## prc, Tail-specific protease in Escherichia coli [P23865]

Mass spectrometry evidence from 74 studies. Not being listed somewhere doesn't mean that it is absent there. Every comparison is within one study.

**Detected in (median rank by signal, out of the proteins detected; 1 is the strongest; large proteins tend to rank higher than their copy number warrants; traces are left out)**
* cultured cells (Escherichia coli with Escherichia virus T7) [rank 260 of 2700 (1 study)]
* biofilm [rank 490 of 2100 (2 studies, 440 to 540)]
* cultured cells (Escherichia coli with Piromyces finnis) [rank 450 of 1600 (1 study)]
* cultured cells [rank 520 of 1700 (61 studies, middle half 390 to 630)]
* adhered cells [rank 530 of 1000 (1 study)]
* cultured cells (Escherichia coli with Escherichia phage hildybeyeler) [rank 970 of 2400 (1 study)]
* SNU-C5 cells (Homo sapiens with Escherichia coli) [rank 5400 of 9100 (1 study)]

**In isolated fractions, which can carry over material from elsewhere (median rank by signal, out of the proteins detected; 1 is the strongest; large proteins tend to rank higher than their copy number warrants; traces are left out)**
* cultured cells, membrane vesicles, gradient fraction 10 [rank 79 of 1100 (1 study)]
* cultured cells, membrane vesicles [rank 97 of 1500 (1 study)]
* cultured cells, membrane vesicles, gradient fraction 8 [rank 120 of 2000 (1 study)]
* cultured cells, membrane vesicles, gradient fraction 11 [rank 160 of 1900 (1 study)]
* cultured cells, membrane vesicles, gradient fraction 7 [rank 170 of 2000 (1 study)]
* cultured cells, membrane vesicles, gradient fraction 6 [rank 230 of 2000 (1 study)]
* cultured cells, membranes [rank 240 of 2000 (1 study)]
* cultured cells, membrane vesicles, gradient fraction 5 [rank 320 of 2000 (1 study)]
* cultured cells, membrane vesicles, gradient fraction 4 [rank 380 of 2000 (1 study)]
* culture medium (Escherichia phage lambda with Escherichia coli) [rank 330 of 1500 (1 study)]
* cultured cells, insoluble fraction [rank 380 of 2000 (2 studies, 270 to 490)]
* cultured cells, 40S particles [rank 300 of 1000 (1 study)]
* cultured cells, membrane vesicles, gradient fraction 3 [rank 380 of 1600 (1 study)]
* cultured cells, OOPS interphase [rank 310 of 1100 (1 study)]
* cultured cells, protein aggregates [rank 640 of 2400 (1 study)]

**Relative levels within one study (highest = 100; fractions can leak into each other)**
* fractions of cultured cells: membrane vesicles 100, membrane vesicles, gradient fraction 10 95, membrane vesicles, gradient fraction 8 95, membrane vesicles, gradient fraction 7 76, down to membrane vesicles, gradient fraction 3 39
* fractions of cultured cells: Tris/Triton X-100-soluble fraction 100, Tris/SDS-soluble fraction 84, Tris-soluble fraction 22

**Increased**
* engineered formatotrophic Escherichia coli K4 strains | K4M* strain vs K4e parental strain | 1.7-fold (n=3)
* human SNU-C5 colorectal cancer cells | EPEC-0 infection (2 h) vs uninfected | 3.3-fold (n=2)
* human SNU-C5 colorectal cancer cells | EPEC-1 infection (2 h) vs uninfected | 15-fold (n=2)
* human SNU-C5 colorectal cancer cells | EPEC-2 infection (2 h) vs uninfected | 12-fold (n=2)
* human SNU-C5 colorectal cancer cells | EPEC-1 TirAA infection (2 h) vs uninfected | 18-fold (n=2)

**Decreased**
* Escherichia coli W3110 Δrha cells carrying a rhamnose-inducible expression vector, grown in LB | periplasmic hGH production (DsbA signal peptide) vs empty vector | 2.5-fold (n=3)
* 20S particles from sucrose gradients of Escherichia coli K-12 cells vs 30S ribosomal particles from sucrose gradients of Escherichia coli K-12 cells | 20S particles vs 30S particles, both in rneΔMTS strain | 3.6-fold (n=3)
* OOPS interphase (protein-RNA adducts) from UV-cross-linked Escherichia coli K-12 DH5α cells grown in M9LB medium | exponential phase vs lag phase | 1.6-fold (n=3)
* OOPS interphase (protein-RNA adducts) from UV-cross-linked Escherichia coli K-12 DH5α cells grown in M9LB medium | early stationary phase vs exponential phase | 1.5-fold (n=3)
* Escherichia coli BLR(DE3) cells grown in Luria Bertani broth | stationary phase (22 h) vs exponential phase (3 h) | 2.2-fold (n=5)

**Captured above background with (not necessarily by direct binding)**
* pull-downs from Escherichia coli MG1655 lysate with immobilized DXPS-ABP 1 adducts | DXPS-ABP 1 adduct pull-down vs biotin control | 4.7-fold (n=3, technical repeats)

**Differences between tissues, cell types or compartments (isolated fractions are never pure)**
* Escherichia coli K-12 MG1655 cells grown in LB to early stationary phase | Tris/Triton X-100-soluble fraction vs Tris-soluble fraction | 6.1-fold higher (n=3)
* Escherichia coli K-12 MG1655 cells grown in LB to early stationary phase | Tris/SDS-soluble fraction vs Tris-soluble fraction | 3.6-fold higher (n=3)
* Escherichia coli cultured cells | outer membrane vesicles vs parent whole bacteria | 110-fold higher (n=3)